Title: Danio rerio Septin (sept4b) [A0A0G2KQA6]

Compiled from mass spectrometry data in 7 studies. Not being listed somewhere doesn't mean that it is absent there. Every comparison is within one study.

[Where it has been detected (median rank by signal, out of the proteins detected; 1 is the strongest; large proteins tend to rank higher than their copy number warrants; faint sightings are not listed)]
- larva [#1200 of 6000 (1 study)]
- PAC2 cells [#2100 of 6400 (1 study)]
- eye [#1500 of 2700 (1 study)]
- embryo [#2200 of 3800 (1 study)]
- sperm [#2500 of 4700 (1 study)]
- ventricle [#2600 of 5000 (1 study)]
- larval trunk [#2900 of 5700 (1 study)]
- atrium [#2800 of 5300 (1 study)]

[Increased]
- zebrafish PAC2 embryonic cell line cultured cells | day 28 (late stationary phase) vs day 4 (early exponential phase) | 1.9x (n=3)
- zebrafish PAC2 embryonic cell line cultured cells | day 18 (early stationary phase) vs day 7 (mid-exponential phase) | 1.7x (n=3)